== Co-purifying proteins of the non-phosphorylatable GATAD1 S102A variant from human HEK-293 cells ==

In the S102A variant, the phosphorylation site at serine 102 of GATAD1 is replaced by alanine, so it can no longer be phosphorylated there. The BirA-FLAG-tagged variant was induced with tetracycline for 24 h in Flp-In T-REx HEK-293 cells and isolated with anti-FLAG magnetic beads. The pull-downs are compared with anti-FLAG captures from non-induced cells.

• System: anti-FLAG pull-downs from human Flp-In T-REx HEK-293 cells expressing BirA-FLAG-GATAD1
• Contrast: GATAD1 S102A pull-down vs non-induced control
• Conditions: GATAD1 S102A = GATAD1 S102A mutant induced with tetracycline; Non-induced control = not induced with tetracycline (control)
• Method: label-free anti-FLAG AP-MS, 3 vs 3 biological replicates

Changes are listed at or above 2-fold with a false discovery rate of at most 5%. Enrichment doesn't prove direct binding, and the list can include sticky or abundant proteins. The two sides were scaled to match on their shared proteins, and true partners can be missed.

Of 1778 proteins compared, 93 were enriched.

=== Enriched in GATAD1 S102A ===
• GATAD1, GATA zinc finger domain-containing protein 1 | 32-fold, 3/3 agree
• HAT1, Histone acetyltransferase type B catalytic subunit | 12-fold, 3/3 agree
• RBBP7, Histone-binding protein RBBP7 | 11-fold, 3/3 agree
• C1QBP, Complement component 1 Q subcomponent-binding protein, mitochondrial | 11-fold, 3/3 agree
• PREB, Guanine nucleotide-exchange factor SEC12 | 7.6-fold, 3/3 agree
• GTF3C2, General transcription factor 3C polypeptide 2 | 7.3-fold, 3/3 agree
• RPL28, Large ribosomal subunit protein eL28 | 7.2-fold, 3/3 agree
• PHF12, PHD finger protein 12 | 6.4-fold, 3/3 agree
• SIN3B, Paired amphipathic helix protein Sin3b | 6-fold, 3/3 agree
• AASDHPPT, L-aminoadipate-semialdehyde dehydrogenase-phosphopantetheinyl transferase | 6-fold, 3/3 agree
• CHCHD2/CHCHD2P9, Coiled-coil-helix-coiled-coil-helix domain-containing protein 2 | 5.4-fold, 3/3 agree
• ZC3HAV1, Zinc finger CCCH-type antiviral protein 1 | 5.1-fold, 3/3 agree
• TIMM21, Mitochondrial import inner membrane translocase subunit Tim21 | 4.7-fold, 2/2 agree
• MOGS, Mannosyl-oligosaccharide glucosidase | 4.4-fold, 3/3 agree
• RPL10A, Large ribosomal subunit protein uL1 | 4-fold, 3/3 agree
• RPL18A, Large ribosomal subunit protein eL20 | 4-fold, 3/3 agree
• EXD2, Exonuclease 3'-5' domain-containing protein 2 | 3.9-fold, 3/3 agree
• CDC5L, Cell division cycle 5-like protein | 3.8-fold, 3/3 agree
• RPL34, Large ribosomal subunit protein eL34 | 3.8-fold, 3/3 agree
• YME1L1, ATP-dependent zinc metalloprotease YME1L1 | 3.7-fold, 3/3 agree
• RPL18, Large ribosomal subunit protein eL18 | 3.7-fold, 3/3 agree
• USP7, Ubiquitin carboxyl-terminal hydrolase 7 | 3.6-fold, 3/3 agree
• UQCRQ, Cytochrome b-c1 complex subunit 8 | 3.4-fold, 3/3 agree
• RPL4, Large ribosomal subunit protein uL4 | 3.2-fold, 3/3 agree
• RPL8, Large ribosomal subunit protein uL2 | 3.1-fold, 3/3 agree
• RPL6, Large ribosomal subunit protein eL6 | 3.1-fold, 3/3 agree
• RPL30, Large ribosomal subunit protein eL30 | 3.1-fold, 3/3 agree
• MTA3, Metastasis-associated protein MTA3 | 3-fold, 3/3 agree
• RPL15, Large ribosomal subunit protein eL15 | 3-fold, 3/3 agree
• EMSY, BRCA2-interacting transcriptional repressor EMSY | 2.9-fold, 3/3 agree
• TIMM17B, Mitochondrial import inner membrane translocase subunit Tim17-B | 2.9-fold, 3/3 agree
• RPL14, Large ribosomal subunit protein eL14 | 2.8-fold, 3/3 agree
• UBE2O, (E3-independent) E2 ubiquitin-conjugating enzyme | 2.8-fold, 3/3 agree
• SIN3A, Paired amphipathic helix protein Sin3a | 2.8-fold, 3/3 agree
• MORF4L1, Mortality factor 4-like protein 1 | 2.7-fold, 3/3 agree
• TIMM29, Mitochondrial import inner membrane translocase subunit Tim29 | 2.7-fold, 3/3 agree
• RPL7, Large ribosomal subunit protein uL30 | 2.7-fold, 3/3 agree
• RPL13, Large ribosomal subunit protein eL13 | 2.7-fold, 3/3 agree
• RBM4/RBM4B, RNA-binding protein 4 | 2.7-fold, 3/3 agree
• NDUFAF4, NADH dehydrogenase [ubiquinone] 1 alpha subcomplex assembly factor 4 | 2.7-fold, 2/2 agree
• ARMCX3, Armadillo repeat-containing X-linked protein 3 | 2.7-fold, 3/3 agree
• RFC1, Replication factor C subunit 1 | 2.6-fold, 3/3 agree
• MAGED2, Melanoma-associated antigen D2 | 2.6-fold, 3/3 agree
• KIAA1671, Uncharacterized protein KIAA1671 | 2.6-fold, 3/3 agree
• YTHDC2, 3'-5' RNA helicase YTHDC2 | 2.6-fold, 3/3 agree
• GTF3C1, General transcription factor 3C polypeptide 1 | 2.6-fold, 3/3 agree
• RPL7A, Large ribosomal subunit protein eL8 | 2.6-fold, 3/3 agree
• RMDN3, Regulator of microtubule dynamics protein 3 | 2.5-fold, 3/3 agree
• RBM14, RNA-binding protein 14 | 2.5-fold, 3/3 agree
• RBFOX2, RNA binding protein fox-1 homolog 2 | 2.5-fold, 3/3 agree
• DHX30, ATP-dependent RNA helicase DHX30 | 2.5-fold, 3/3 agree
• MRPL17, Large ribosomal subunit protein bL17m | 2.4-fold, 3/3 agree
• LBR, Delta(14)-sterol reductase LBR | 2.4-fold, 3/3 agree
• RPS6, Small ribosomal subunit protein eS6 | 2.4-fold, 3/3 agree
• DNAJA1, DnaJ homolog subfamily A member 1 | 2.4-fold, 3/3 agree
• CDC20, Cell division cycle protein 20 homolog | 2.4-fold, 2/2 agree
• RPL13A/RPL13AP3, Large ribosomal subunit protein uL13 | 2.4-fold, 3/3 agree
• EMD, Emerin | 2.4-fold, 3/3 agree
• RPL27, Large ribosomal subunit protein eL27 | 2.3-fold, 3/3 agree
• DNAJA2, DnaJ homolog subfamily A member 2 | 2.3-fold, 3/3 agree
• DNAJB12, DnaJ homolog subfamily B member 12 | 2.3-fold, 3/3 agree
• HNRNPF, Heterogeneous nuclear ribonucleoprotein F | 2.3-fold, 3/3 agree
• HNRNPLL, Heterogeneous nuclear ribonucleoprotein L-like | 2.2-fold, 3/3 agree
• STAU1, Double-stranded RNA-binding protein Staufen homolog 1 | 2.2-fold, 3/3 agree
• AUP1, Lipid droplet-regulating VLDL assembly factor AUP1 | 2.2-fold, 3/3 agree
• RPL36, Large ribosomal subunit protein eL36 | 2.2-fold, 3/3 agree
• U2AF1, Splicing factor U2AF 35 kDa subunit | 2.2-fold, 3/3 agree
• RPN1, Dolichyl-diphosphooligosaccharide--protein glycosyltransferase subunit 1 | 2.2-fold, 3/3 agree
• HNRNPM, Heterogeneous nuclear ribonucleoprotein M | 2.1-fold, 3/3 agree
• WDR6, tRNA (34-2'-O)-methyltransferase regulator WDR6 | 2.1-fold, 3/3 agree
• XIAP, E3 ubiquitin-protein ligase XIAP | 2.1-fold, 2/2 agree
• SLBP, Histone RNA hairpin-binding protein | 2.1-fold, 2/2 agree
• ABCB10, ATP-binding cassette sub-family B member 10, mitochondrial | 2.1-fold, 3/3 agree
• ZFR, Zinc finger RNA-binding protein | 2.1-fold, 3/3 agree
• RBBP4, Histone-binding protein RBBP4 | 2.1-fold, 3/3 agree
• RPLP0/RPLP0P6, Large ribosomal subunit protein uL10 | 2.1-fold, 3/3 agree
• DVL2, Segment polarity protein dishevelled homolog DVL-2 | 2.1-fold, 3/3 agree
• NPM3, Nucleoplasmin-3 | 2.1-fold, 3/3 agree
• HP1BP3, Heterochromatin protein 1-binding protein 3 | 2.1-fold, 3/3 agree
• DDX47, Probable ATP-dependent RNA helicase DDX47 | 2.1-fold, 3/3 agree
• PPM1G, Protein phosphatase 1G | 2-fold, 3/3 agree
• MSI1, RNA-binding protein Musashi homolog 1 | 2-fold, 3/3 agree
• GTF3C5, General transcription factor 3C polypeptide 5 | 2-fold, 3/3 agree
• SLC2A1, Solute carrier family 2, facilitated glucose transporter member 1 | 2-fold, 3/3 agree
• RPL3, Large ribosomal subunit protein uL3 | 2-fold, 3/3 agree
• SEC61B, Protein transport protein Sec61 subunit beta | 2-fold, 3/3 agree
• TMCO1, Calcium load-activated calcium channel | 2-fold, 3/3 agree

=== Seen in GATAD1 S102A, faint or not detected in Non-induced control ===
• B3GALT6, Beta-1,3-galactosyltransferase 6 | 3/3 replicates
• RAB6A/RAB6B, Ras-related protein Rab-6A | 3/3 replicates
• KDM5A, Lysine-specific demethylase 5A | 3/3 replicates
• POM121C/POM121, Nuclear envelope pore membrane protein POM 121C | 3/3 replicates
• DHX57, Putative ATP-dependent RNA helicase DHX57 | 3/3 replicates
• GMDS, GDP-mannose 4,6 dehydratase | 3/3 replicates

HAT1 and RBBP7 are the most enriched partners after the bait. SIN3B, PHF12 and KDM5A point to the SIN3B chromatin complex, and the NuRD subunit MTA3 is also enriched. Many ribosomal proteins and some mitochondrial proteins rise modestly and are likely less specific co-purifiers.